Tb927.1.1500 conserved protein, unknown function, Trypanosoma brucei

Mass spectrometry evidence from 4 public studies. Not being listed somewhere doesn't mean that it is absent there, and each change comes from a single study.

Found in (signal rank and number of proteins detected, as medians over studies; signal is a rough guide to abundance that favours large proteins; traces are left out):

• bloodstream-form parasites (Trypanosoma brucei brucei with Mus musculus)	rank 1200 of 5300 (1 study)
• bloodstream form	rank 1600 of 3900 (1 study)
• cultured cells	rank 1600 of 3600 (2 studies, 1200 to 2000)